**KDM6A Lysine demethylase 6A in Chlorocebus sabaeus [A0A0D9RN39]**

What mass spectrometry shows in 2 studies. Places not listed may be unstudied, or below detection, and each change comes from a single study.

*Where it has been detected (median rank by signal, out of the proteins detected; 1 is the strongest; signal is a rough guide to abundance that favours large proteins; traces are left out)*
* Vero E6 cells (Chlorocebus sabaeus with Severe acute respiratory syndrome coronavirus 2) | #3500 of 6100 (1 study)
* Vero E6 cells | #3500 of 6100 (1 study)
* COS-7 cells | #5400 of 7900 (1 study)